Neurospora crassa Mitochondrial ATPase (NCU04481) [Q7RYC6]

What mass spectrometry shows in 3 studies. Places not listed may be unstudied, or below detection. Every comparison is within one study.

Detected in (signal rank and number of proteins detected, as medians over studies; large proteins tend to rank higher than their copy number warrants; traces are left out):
* conidia  #1500 of 3600 (1 study)
* cultured cells  #1600 of 3200 (2 studies, 1400 to 1800)
* mycelium  #1700 of 3600 (1 study)